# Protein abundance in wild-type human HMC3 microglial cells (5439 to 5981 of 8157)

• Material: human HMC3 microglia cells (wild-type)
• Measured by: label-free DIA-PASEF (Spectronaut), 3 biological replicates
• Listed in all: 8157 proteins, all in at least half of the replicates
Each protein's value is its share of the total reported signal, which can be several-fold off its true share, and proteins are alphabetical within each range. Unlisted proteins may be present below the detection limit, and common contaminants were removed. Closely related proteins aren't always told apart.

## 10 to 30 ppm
Gene,Name
A0A482E8B0,Glycoside hydrolase family 78 alpha-L-rhamnosidase B
A4ZI32,Fanconi anemia core complex 100 kDa subunit
A8K6Z0,Spermatogenesis-associated protein 20
ABCB6,ATP-binding cassette sub-family B member 6
ABCB8,Mitochondrial potassium channel ATP-binding subunit
ACAD8,"Isobutyryl-CoA dehydrogenase, mitochondrial"
ACBD5,Acyl-CoA-binding domain-containing protein 5
ACSL5,Long-chain-fatty-acid--CoA ligase 5
ACTR6,Actin-related protein 6
ADIPOR1,Adiponectin receptor protein 1
AGPAT2,1-acyl-sn-glycerol-3-phosphate acyltransferase beta
AGPAT3,1-acyl-sn-glycerol-3-phosphate acyltransferase gamma
AGTPBP1,Cytosolic carboxypeptidase 1
AHCYL2,Adenosylhomocysteinase 3
AKAP17A,A-kinase anchor protein 17A
ALAD,Delta-aminolevulinic acid dehydratase
ALG12,"Dol-P-Man:Man(7)GlcNAc(2)-PP-Dol alpha-1,6-mannosyltransferase"
ALS2,Alsin
ANKMY2,Ankyrin repeat and MYND domain-containing protein 2
ANKRD13A,Ankyrin repeat domain-containing protein 13A
ANKRD27,Ankyrin repeat domain-containing protein 27
AP4B1,AP-4 complex subunit beta-1
AP5B1,AP-5 complex subunit beta-1
APBA3,Amyloid-beta A4 precursor protein-binding family A member 3
APPBP2,Amyloid protein-binding protein 2
ARB2A,Cotranscriptional regulator ARB2A
ARHGAP11A,Rho GTPase-activating protein 11A
ARID2,AT-rich interactive domain-containing protein 2
ARID4A,AT-rich interactive domain-containing protein 4A
ARL6IP6,ADP-ribosylation factor-like protein 6-interacting protein 6
ARPC1A,Actin-related protein 2/3 complex subunit 1A
ARRDC1,Arrestin domain-containing protein 1
ASAP3,"Arf-GAP with SH3 domain, ANK repeat and PH domain-containing protein 3"
ASTE1,Single-strand DNA endonuclease ASTE1
ATP11C,Phospholipid-transporting ATPase IG
ATP13A3,Polyamine-transporting ATPase 13A3
ATP1A3,Sodium/potassium-transporting ATPase subunit alpha-3
ATP6V0A2,V-type proton ATPase 116 kDa subunit a 2
ATP8,ATP synthase protein 8
ATRIP,ATR-interacting protein
ATXN7L3B,Ataxin-7-like protein 3B
B3KQD7,"cDNA FLJ90282 fis, clone NT2RP1000551, highly similar to Interferon-related developmental regulator 2"
B3KY79,"cDNA FLJ46620 fis, clone TLUNG2000654, highly similar to Keratin, type II cytoskeletal 7"
B4DGC1,"cDNA FLJ59877, highly similar to LAG1 longevity assurance homolog 5"
B4DMP8,"cDNA FLJ52694, moderately similar to Developmentally-regulated GTP-binding protein 2"
B4DZT3,"cDNA FLJ50934, highly similar to Lamin-B1"
BACH1,Transcription regulator protein BACH1
BAK1,Bcl-2 homologous antagonist/killer
BAP1,Ubiquitin carboxyl-terminal hydrolase BAP1
BARD1,BRCA1-associated RING domain protein 1
BECN1,Beclin-1
BICRA,BRD4-interacting chromatin-remodeling complex-associated protein
BLOC1S2,Biogenesis of lysosome-related organelles complex 1 subunit 2
BLOC1S4,Biogenesis of lysosome-related organelles complex 1 subunit 4
BRD7,Bromodomain-containing protein 7
BRMS1L,Breast cancer metastasis-suppressor 1-like protein
BRPF1,Peregrin
BRWD1,Bromodomain and WD repeat-containing protein 1
BST2,Bone marrow stromal antigen 2
BTBD2,BTB/POZ domain-containing protein 2
BTRC,F-box/WD repeat-containing protein 1A
C19orf47,Uncharacterized protein C19orf47
C1orf198,Uncharacterized protein C1orf198
C2CD2,C2 domain-containing protein 2
C2CD3,C2 domain-containing protein 3
CAB39L,Calcium-binding protein 39-like
CALCOCO1,Calcium-binding and coiled-coil domain-containing protein 1
CAMK1,Calcium/calmodulin-dependent protein kinase type 1
CARD10,Caspase recruitment domain-containing protein 10
CASP4,Caspase-4
CAV2,Caveolin-2
CBLL1,E3 ubiquitin-protein ligase Hakai
CBX6,Chromobox protein homolog 6
CBY1,Protein chibby homolog 1
CCDC186,Coiled-coil domain-containing protein 186
CCDC51,Mitochondrial potassium channel
CCDC85C,Coiled-coil domain-containing protein 85C
CCDC97,Coiled-coil domain-containing protein 97
CCN2,CCN family member 2
CCNL1,Cyclin-L1
CCNY,Cyclin-Y
CCNYL1,Cyclin-Y-like protein 1
CCZ1B/CCZ1,Vacuolar fusion protein CCZ1 homolog B
CD14,Monocyte differentiation antigen CD14
CD151,CD151 antigen
CD47,Leukocyte surface antigen CD47
CD59,CD59 glycoprotein
CDC37L1,Hsp90 co-chaperone Cdc37-like 1
CDC7,Cell division cycle 7-related protein kinase
CDCP1,CUB domain-containing protein 1
CDIPT,CDP-diacylglycerol--inositol 3-phosphatidyltransferase
CDK11A,Cyclin-dependent kinase 11A
CDR2L,Cerebellar degeneration-related protein 2-like
CENPO,Centromere protein O
CEP192,CEP192 protein
CFDP1,Craniofacial development protein 1
CGAS,Cyclic GMP-AMP synthase
CHRDL1,Chordin-like protein 1
CHST14,Carbohydrate sulfotransferase 14
CIAO2B,Cytosolic iron-sulfur assembly component 2B
CIC,Protein capicua homolog
CIZ1,Cip1-interacting zinc finger protein
CLP1,Polyribonucleotide 5'-hydroxyl-kinase Clp1
CLSPN,Claspin
CLSTN1,Calsyntenin-1
CMIP,C-Maf-inducing protein
CMTR2,Cap-specific mRNA (nucleoside-2'-O-)-methyltransferase 2
CNOT8,CCR4-NOT transcription complex subunit 8
COA5,Cytochrome c oxidase assembly factor 5
COG7,Conserved oligomeric Golgi complex subunit 7
COMTD1,Catechol O-methyltransferase domain-containing protein 1
COPS9,COP9 signalosome complex subunit 9
COPZ2,Coatomer subunit zeta-2
COQ10B,"Coenzyme Q-binding protein COQ10 homolog B, mitochondrial"
CORO2A,Coronin-2A
COX7B,"Cytochrome c oxidase subunit 7B, mitochondrial"
CRIM1,Cysteine-rich motor neuron 1 protein
CROT,Peroxisomal carnitine O-octanoyltransferase
CRY1,Cryptochrome-1
CSNK1G1,Casein kinase I isoform gamma-1
CSPP1,Centrosome and spindle pole associated protein 1
CST3,Cystatin-C
CWC25,Pre-mRNA-splicing factor CWC25 homolog
CXorf38,Uncharacterized protein CXorf38
CXXC1,CXXC-type zinc finger protein 1
D2CPI8,Xeroderma pigmentosum complementation group C protein
DAPK1,Death-associated protein kinase 1
DCAF11,DDB1- and CUL4-associated factor 11
DCAF6,DDB1- and CUL4-associated factor 6
DCP1B,mRNA-decapping enzyme 1B
DDHD2,Triacylglycerol hydrolase DDHD2
DDX60,Probable ATP-dependent RNA helicase DDX60
DEPDC5,GATOR1 complex protein DEPDC5
DIS3L2,DIS3-like exonuclease 2
DNAAF2,Protein kintoun
DNAJB14,DnaJ homolog subfamily B member 14
DNAJB5,DnaJ homolog subfamily B member 5
DNAJC25,DnaJ homolog subfamily C member 25
DNAJC5,DnaJ homolog subfamily C member 5
DOT1L,"Histone-lysine N-methyltransferase, H3 lysine-79 specific"
DPP8,Dipeptidyl peptidase 8
DPY30,Protein dpy-30 homolog
DROSHA,Ribonuclease 3
DTL,Denticleless protein homolog
DTNB,Dystrobrevin beta
DYNC2LI1,Cytoplasmic dynein 2 light intermediate chain 1
EDEM2,ER degradation-enhancing alpha-mannosidase-like protein 2
EFR3A,Protein EFR3 homolog A
ELMOD2,ELMO domain-containing protein 2
ENPP4,Bis(5'-adenosyl)-triphosphatase ENPP4
EPC2,Enhancer of polycomb homolog 2
ERCC1,DNA excision repair protein ERCC-1
ERF,ETS domain-containing transcription factor ERF
ETNK1,Ethanolamine kinase 1
EVA1B,Protein eva-1 homolog B
EXO1,Exonuclease 1
FAM117B,Protein FAM117B
FAM120B,Constitutive coactivator of peroxisome proliferator-activated receptor gamma
FAM199X,Protein FAM199X
FAM234A,Protein FAM234A
FAM76B,Protein FAM76B
FANCL,E3 ubiquitin-protein ligase FANCL
FASTKD3,"FAST kinase domain-containing protein 3, mitochondrial"
FBH1,F-box DNA helicase 1
FBXL15,F-box/LRR-repeat protein 15
FBXL20,F-box/LRR-repeat protein 20
FBXO3,F-box only protein 3
FBXO42,F-box only protein 42
FGF2,Fibroblast growth factor 2
FHL3,Four and a half LIM domains protein 3
FILIP1L,Filamin A-interacting protein 1-like
FKBP7,Peptidyl-prolyl cis-trans isomerase FKBP7
FLJ30934,Sorting nexin/Vps5-like C-terminal domain-containing protein
FMNL2,Formin-like protein 2
FOXD1,Forkhead box protein D1
FOXK1,Forkhead box protein K1
FOXO1,Forkhead box protein O1
FOXP1,Forkhead box protein P1
FOXRED2,FAD-dependent oxidoreductase domain-containing protein 2
FPGT,Fucose-1-phosphate guanylyltransferase
FUNDC2,FUN14 domain-containing protein 2
FZD2,Frizzled-2
GABARAP,Gamma-aminobutyric acid receptor-associated protein
GALNT1,Polypeptide N-acetylgalactosaminyltransferase 1
GATB,"Glutamyl-tRNA(Gln) amidotransferase subunit B, mitochondrial"
GCA,Grancalcin
GEMIN8,Gem-associated protein 8
GGNBP2,Gametogenetin-binding protein 2
GHDC,GH3 domain-containing protein
GNG10,Guanine nucleotide-binding protein G(I)/G(S)/G(O) subunit gamma-10
GNPTG,N-acetylglucosamine-1-phosphotransferase subunit gamma
GPATCH2,G patch domain-containing protein 2
GPBP1,Vasculin
GPR89A/GPR89B,Golgi pH regulator A
GRB10,Growth factor receptor-bound protein 10
GSTM2,Glutathione S-transferase Mu 2
GTF2H5,General transcription factor IIH subunit 5
GTPBP2,GTP-binding protein 2
GTPBP8,GTP-binding protein 8
H0YIV9,"Glutamyl-tRNA(Gln) amidotransferase subunit C, mitochondrial"
H6PD,GDH/6PGL endoplasmic bifunctional protein
HAUS3,HAUS augmin-like complex subunit 3
HDAC10,Polyamine deacetylase HDAC10
HDAC8,Histone deacetylase 8
HDHD2,Haloacid dehalogenase-like hydrolase domain-containing protein 2
HDHD3,Haloacid dehalogenase-like hydrolase domain-containing protein 3
HECTD4,HECT domain E3 ubiquitin protein ligase 4
HEG1,Protein HEG homolog 1
HEL-S-272,Phosphoglycerate kinase
HMGN2,Non-histone chromosomal protein HMG-17
HNRPU,"Heterogeneous nuclear ribonucleoprotein U (Scaffold attachment factor A), isoform CRA_a"
HOGA1,"4-hydroxy-2-oxoglutarate aldolase, mitochondrial"
HOOK1,Protein Hook homolog 1
HOOK2,Protein Hook homolog 2
HS2ST1,Heparan sulfate 2-O-sulfotransferase 1
HSCB,Iron-sulfur cluster co-chaperone protein HscB
HSD17B11,Estradiol 17-beta-dehydrogenase 11
HSPA1L,Heat shock 70 kDa protein 1-like
ICE2,Little elongation complex subunit 2
IFIT2,Interferon-induced protein with tetratricopeptide repeats 2
IFT140,Intraflagellar transport protein 140 homolog
IFT52,Intraflagellar transport protein 52 homolog
IFT70A,Intraflagellar transport protein 70A
IGSF8,Immunoglobulin superfamily member 8
ING3,Inhibitor of growth protein 3
ITM2B,Integral membrane protein 2B
JMY,Junction-mediating and -regulatory protein
JPH2,Junctophilin-2
KAT2A,Histone acetyltransferase KAT2A
KBTBD4,Kelch repeat and BTB domain-containing protein 4
KBTBD6,Kelch repeat and BTB domain-containing protein 6
KCTD12,BTB/POZ domain-containing protein KCTD12
KDM1B,Lysine-specific histone demethylase 2
KDM4B,[histone H3]-trimethyl-L-lysine(9) demethylase
KDM5B,[histone H3]-trimethyl-L-lysine(4) demethylase
KHDRBS3,"KH RNA binding domain containing, signal transduction associated 3"
KIAA1671,Uncharacterized protein KIAA1671
KIF5C,Kinesin heavy chain isoform 5C
KIF7,Kinesin-like protein KIF7
KLHDC3,Kelch domain-containing protein 3
KLHL11,Kelch-like protein 11
KLHL12,Kelch-like protein 12
KLHL9,Kelch-like protein 9
KMT2D,Histone-lysine N-methyltransferase 2D
KPTN,KICSTOR complex protein kaptin
LBH,Protein LBH
LCMT2,tRNA wybutosine-synthesizing protein 4
LDLR,Low-density lipoprotein receptor
LGALS8,Galectin-8
LIMCH1,LIM and calponin homology domains-containing protein 1
LIN37,Protein lin-37 homolog
LIN54,Protein lin-54 homolog
LIPA,Lysosomal acid lipase/cholesteryl ester hydrolase
LIPT2,"Octanoyl-[acyl-carrier-protein]:protein N-octanoyltransferase LIPT2, mitochondrial"
LONP2,"Lon protease homolog 2, peroxisomal"
LRCH3,DISP complex protein LRCH3
LRCH4,Leucine-rich repeat and calponin homology domain-containing protein 4
LRIF1,Ligand-dependent nuclear receptor-interacting factor 1
LRR1,Leucine-rich repeat protein 1
LRRC45,Leucine-rich repeat-containing protein 45
LRRC8D,Volume-regulated anion channel subunit LRRC8D
LZTS1,Leucine zipper putative tumor suppressor 1
MAGED4,Melanoma-associated antigen D4
MAMDC2,MAM domain-containing protein 2
MAPDA,N6-Methyl-AMP deaminase
MAU2,MAU2 chromatid cohesion factor homolog
MEAF6,Chromatin modification-related protein MEAF6
MED31,Mediator of RNA polymerase II transcription subunit 31
MELTF,Melanotransferrin
MEST,Mesoderm-specific transcript homolog protein
METTL17,"Ribosome assembly protein METTL17, mitochondrial"
MEX3D,RNA-binding protein MEX3D
MICB,MHC class I polypeptide-related sequence B
MIS12,Protein MIS12 homolog
MIS18BP1,Mis18-binding protein 1
MLKL,Mixed lineage kinase domain-like protein
MLLT11,Protein AF1q
MMACHC,Cyanocobalamin reductase / alkylcobalamin dealkylase
MMADHC,Cobalamin trafficking protein CblD
MMS22L,Protein MMS22-like
MNT,Max-binding protein MNT
MOB2,MOB kinase activator 2
MOCOS,Molybdenum cofactor sulfurase
MRPL17,Large ribosomal subunit protein bL17m
MRPL18,Large ribosomal subunit protein uL18m
MRPS16,Small ribosomal subunit protein bS16m
MSL3,MSL complex subunit 3
MSRB3,Methionine-R-sulfoxide reductase B3
MTF2,Metal-response element-binding transcription factor 2
MTO1,"5-taurinomethyluridine-[tRNA] synthase subunit MTO1, mitochondrial"
MYBL2,Myb-related protein B
MZT2B,Mitotic-spindle organizing protein 2B
NAB2,NGFI-A-binding protein 2
NAF1,H/ACA ribonucleoprotein complex non-core subunit NAF1
NAPRT,Nicotinate phosphoribosyltransferase
NAT1,Arylamine N-acetyltransferase 1
NCKAP5L,Nck-associated protein 5-like
NDUFA8,NADH dehydrogenase [ubiquinone] 1 alpha subcomplex subunit 8
NECTIN3,Nectin-3
NFATC4,"Nuclear factor of activated T-cells, cytoplasmic 4"
NFRKB,Nuclear factor related to kappa-B-binding protein
NGLY1,Peptide-N(4)-(N-acetyl-beta-glucosaminyl)asparagine amidase
NHEJ1,Non-homologous end-joining factor 1
NKIRAS1,NF-kappa-B inhibitor-interacting Ras-like protein 1
NKIRAS2,NF-kappa-B inhibitor-interacting Ras-like protein 2
NMI,N-myc-interactor
NMT2,Glycylpeptide N-tetradecanoyltransferase 2
NOPCHAP1,NOP protein chaperone 1
NPHP3,Nephrocystin-3
NR2C1,Nuclear receptor subfamily 2 group C member 1
NR2C2AP,Nuclear receptor 2C2-associated protein
NRF1,Nuclear respiratory factor 1
NSD1,"Histone-lysine N-methyltransferase, H3 lysine-36 specific"
NSUN6,tRNA (cytosine(72)-C(5))-methyltransferase NSUN6
NT5C3B,7-methylguanosine phosphate-specific 5'-nucleotidase
NT5DC3,5'-nucleotidase domain-containing protein 3
NTAQ1,Protein N-terminal glutamine amidohydrolase
NTHL1,Endonuclease III-like protein 1
NUDT12,NAD-capped RNA hydrolase NUDT12
NUDT3,Diphosphoinositol polyphosphate phosphohydrolase 1
ORMDL3,ORM1-like protein 3
OSBPL6,Oxysterol-binding protein-related protein 6
OXNAD1,Oxidoreductase NAD-binding domain-containing protein 1
OXR1,Oxidation resistance protein 1
PAGR1,PAXIP1-associated glutamate-rich protein 1
PAM,Peptidyl-glycine alpha-amidating monooxygenase
PARP16,Protein mono-ADP-ribosyltransferase PARP16
PATZ1,"POZ-, AT hook-, and zinc finger-containing protein 1"
PCGF5,Polycomb group RING finger protein 5
PCYOX1L,Prenylcysteine oxidase 1-like
PDCD2,Programmed cell death protein 2
PDCD2L,Programmed cell death protein 2-like
PDZD11,PDZ domain-containing protein 11
PEX1,Peroxisomal ATPase PEX1
PEX13,Peroxisomal membrane protein PEX13
PEX19,Peroxisomal biogenesis factor 19
PHF1,PHD finger protein 1
PHF12,PHD finger protein 12
PHF2,Lysine-specific demethylase PHF2
PIBF1,Progesterone-induced-blocking factor 1
PIK3CA,"Phosphatidylinositol 4,5-bisphosphate 3-kinase catalytic subunit alpha isoform"
PJA1,E3 ubiquitin-protein ligase Praja-1
PKLR,Pyruvate kinase PKLR
PKNOX1,Homeobox protein PKNOX1
PLCD3,"1-phosphatidylinositol 4,5-bisphosphate phosphodiesterase delta-3"
PLD2,Phospholipase D2
PLD3,5'-3' exonuclease PLD3
PLEKHA3,Pleckstrin homology domain-containing family A member 3
PLEKHA6,Pleckstrin homology domain-containing family A member 6
PLEKHF2,Pleckstrin homology domain-containing family F member 2
PLEKHM1,Pleckstrin homology domain-containing family M member 1
PLEKHM2,Pleckstrin homology domain-containing family M member 2
PLEKHN1,Pleckstrin homology domain-containing family N member 1
POC5,Centrosomal protein POC5
POGK,Pogo transposable element with KRAB domain
POLR2F,"DNA-directed RNA polymerases I, II, and III subunit RPABC2"
POM121,Nuclear envelope pore membrane protein POM 121
PPHLN1,Periphilin-1
PPL,Periplakin
PPP1R37,Protein phosphatase 1 regulatory subunit 37
PPP1R3G,Protein phosphatase 1 regulatory subunit 3G
PPP2R5A,Serine/threonine-protein phosphatase 2A 56 kDa regulatory subunit alpha isoform
PPT2,"HCG1999928, isoform CRA_a"
PRKACB,cAMP-dependent protein kinase catalytic subunit beta
PRMT9,Protein arginine N-methyltransferase 9
PRR14L,Protein PRR14L
PRXL2C,Peroxiredoxin-like 2C
PSMC3IP,Homologous-pairing protein 2 homolog
PTGIS,Prostacyclin synthase
PTPRE,Receptor-type tyrosine-protein phosphatase epsilon
PUSL1,tRNA pseudouridine synthase-like 1
RAB27A,Ras-related protein Rab-27A
RAB3D,Ras-related protein Rab-3D
RAB3IP,Rab-3A-interacting protein
RAB4B,Ras-related protein Rab-4B
RABEP2,Rab GTPase-binding effector protein 2
RABGAP1L,RAB GTPase activating protein 1 like
RABIF,Guanine nucleotide exchange factor MSS4
RABL3,Rab-like protein 3
RAD1,Cell cycle checkpoint protein RAD1
RASA2,Ras GTPase-activating protein 2
RASSF4,Ras association domain-containing protein 4
RBMX2,"RNA-binding motif protein, X-linked 2"
RELL1,RELT-like protein 1
RFK,Riboflavin kinase
RFWD3,E3 ubiquitin-protein ligase RFWD3
RFX1,MHC class II regulatory factor RFX1
RHPN2,Rhophilin-2
RIOK3,Serine/threonine-protein kinase RIO3
RLF,Zinc finger protein Rlf
RLIG1,RNA ligase 1
RNASEH2B,Ribonuclease H2 subunit B
RND3,Rho-related GTP-binding protein RhoE
RNF220,E3 ubiquitin-protein ligase RNF220
RP2,Protein XRP2
RPP25L,Ribonuclease P protein subunit p25-like protein
RRAGA,Ras-related GTP-binding protein A
RSBN1,Lysine-specific demethylase 9
RTL8C,Retrotransposon Gag-like protein 8C
RTTN,Rotatin
SAMD4A,Protein Smaug homolog 1
SCAND1,SCAN domain-containing protein 1
SCRN2,Secernin-2
SEC14L1,"SEC14-like 1 (S. cerevisiae), isoform CRA_a"
SELENOM,Selenoprotein M
SENP1,Sentrin-specific protease 1
SERINC1,Serine incorporator 1
SETD6,N-lysine methyltransferase SETD6
SETX,Probable helicase senataxin
SGF29,SAGA-associated factor 29
SGO1,Shugoshin 1
SH2B1,SH2B adapter protein 1
SH2D5,SH2 domain-containing protein 5
SH3BP2,SH3 domain-binding protein 2
SHROOM1,Protein Shroom1
SHTN1,Shootin-1
SIKE1,Suppressor of IKBKE 1
SIPA1L3,Signal-induced proliferation-associated 1-like protein 3
SLC25A16,Solute carrier family 25 member 16
SLC2A6,"Solute carrier family 2, facilitated glucose transporter member 6"
SLC30A6,Zinc transporter 6
SLC35F5,Solute carrier family 35 member F5
SLC38A1,Sodium-coupled neutral amino acid symporter 1
SLC39A6,Zinc transporter ZIP6
SLC39A7,Zinc transporter SLC39A7
SLC44A1,Choline transporter-like protein 1
SLC5A3,Sodium/myo-inositol cotransporter
SLMAP,Sarcolemma associated protein
SMAP1,Stromal membrane-associated protein 1
SMG5,Nonsense-mediated mRNA decay factor SMG5
SMG6,Telomerase-binding protein EST1A
SMYD4,Protein-lysine N-methyltransferase SMYD4
SNAP47,Synaptosomal-associated protein 47
SNX24,Sorting nexin-24
SNX30,Sorting nexin-30
SORBS1,Sorbin and SH3 domain-containing protein 1
SORL1,Sortilin-related receptor
SOS1,Son of sevenless homolog 1
SOX3,Transcription factor SOX-3
SPIN2A/SPIN2B,Spindlin-2A
SPINT1,Kunitz-type protease inhibitor 1
SPTLC3,Serine palmitoyltransferase 3
SRF,Serum response factor
SRGAP1,SLIT-ROBO Rho GTPase-activating protein 1
STARD13,StAR-related lipid transfer protein 13
STIM2,Stromal interaction molecule 2
STK32C,Serine/threonine-protein kinase 32C
STK35,Serine/threonine-protein kinase 35
STK38L,Serine/threonine-protein kinase 38-like
STMN3,Stathmin-3
STRADA,STE20-related kinase adapter protein alpha
STX2,Syntaxin-2
STX8,Syntaxin-8
STYX,Serine/threonine/tyrosine-interacting protein
SUDS3,Sin3 histone deacetylase corepressor complex component SDS3
SUOX,"Sulfite oxidase, mitochondrial"
SUPT20H,Transcription factor SPT20 homolog
SURF6,Surfeit locus protein 6
SVIP,Small VCP/p97-interacting protein
SYF2,Pre-mRNA-splicing factor SYF2
SYTL4,Synaptotagmin-like protein 4
SZRD1,SUZ RNA-binding domain-containing
TAB2,TGF-beta-activated kinase 1 and MAP3K7-binding protein 2
TADA2B,Transcriptional adapter 2-beta
TAF13,Transcription initiation factor TFIID subunit 13
TAF1C,TATA box-binding protein-associated factor RNA polymerase I subunit C
TATDN3,Deoxyribonuclease TATDN3
TBC1D20,TBC1 domain family member 20
TBC1D2B,TBC1 domain family member 2B
TBCK,TBC domain-containing protein kinase-like protein
TCEANC2,Transcription elongation factor A N-terminal and central domain-containing protein 2
TCF12,Transcription factor 12
TDRD7,Tudor domain-containing protein 7
TENM3,Teneurin-3
TEPSIN,AP-4 complex accessory subunit Tepsin
TERF2,Telomeric repeat-binding factor 2
TIGD2,Tigger transposable element-derived protein 2
TIMM22,Mitochondrial import inner membrane translocase subunit Tim22
TIMP1,Metalloproteinase inhibitor 1
TLE3,Transducin-like enhancer protein 3
TMEM106B,Transmembrane protein 106B
TMEM120B,Transmembrane protein 120B
TMEM131,Transmembrane protein 131
TMEM147,BOS complex subunit TMEM147
TMEM223,Transmembrane protein 223
TMEM67,Meckelin
TMEM87B,Transmembrane protein 87B
TNFAIP8,Tumor necrosis factor alpha-induced protein 8
TNFRSF10D,Tumor necrosis factor receptor superfamily member 10D
TOP3B,DNA topoisomerase 3-beta-1
TOPBP1,DNA topoisomerase 2-binding protein 1
TPBG,Trophoblast glycoprotein
TPST1,Protein-tyrosine sulfotransferase 1
TRAF4,TNF receptor-associated factor 4
TRAPPC10,Trafficking protein particle complex subunit 10
TRAPPC6B,Trafficking protein particle complex subunit 6B
TRAPPC9,Trafficking protein particle complex subunit 9
TRIM22,E3 ubiquitin-protein ligase TRIM22
TRIM4,E3 ubiquitin-protein ligase TRIM4
TRIM55,Tripartite motif-containing protein 55
TRIR,Telomerase RNA component interacting RNase
TRMT11,tRNA (guanine(10)-N(2))-methyltransferase TRMT11
TRMT2B,tRNA (uracil-5-)-methyltransferase homolog B
TSC2,Tuberin
TSKU,Tsukushi
TSPO,Translocator protein
TTC21B,Tetratricopeptide repeat protein 21B
TULP3,Tubby-related protein 3
TUT1,Speckle targeted PIP5K1A-regulated poly(A) polymerase
TUT7,Terminal uridylyltransferase 7
TYW5,tRNA wybutosine-synthesizing protein 5
UBAP1,Ubiquitin-associated protein 1
UBE2A,Ubiquitin conjugating enzyme E2 A
UBN1,Ubinuclein-1
UBOX5,RING finger protein 37
UHRF2,E3 ubiquitin-protein ligase UHRF2
UNC13B,Protein unc-13 homolog B
UPRT,Uracil phosphoribosyltransferase homolog
URGCP,Up-regulator of cell proliferation
USP1,Ubiquitin carboxyl-terminal hydrolase 1
VMP1,Vacuole membrane protein 1
VPS13D,Intermembrane lipid transfer protein VPS13D
VPS54,Vacuolar protein sorting-associated protein 54
VPS72,Vacuolar protein sorting-associated protein 72 homolog
VRK2,Serine/threonine-protein kinase VRK2
VRK3,Serine/threonine-protein kinase VRK3
VTI1A,Vesicle transport through interaction with t-SNAREs homolog 1A
WDR73,Integrator complex assembly factor WDR73
WHAMM,"WASP homolog-associated protein with actin, membranes and microtubules"
WHR1,STK19
WWC2,Protein WWC2
YOD1,Ubiquitin thioesterase OTU1
ZCCHC10,Zinc finger CCHC domain-containing protein 10
ZCCHC9,Zinc finger CCHC domain-containing protein 9
ZEB2,Zinc finger E-box-binding homeobox 2
ZFTRAF1,Zinc finger TRAF-type-containing protein 1
ZFYVE1,Zinc finger FYVE domain-containing protein 1
ZFYVE19,Abscission/NoCut checkpoint regulator
ZHX1,Zinc fingers and homeoboxes protein 1
ZNF384,Zinc finger protein 384
ZNF654,Zinc finger protein 654
ZNF740,Zinc finger protein 740
ZNHIT3,Zinc finger HIT domain-containing protein 3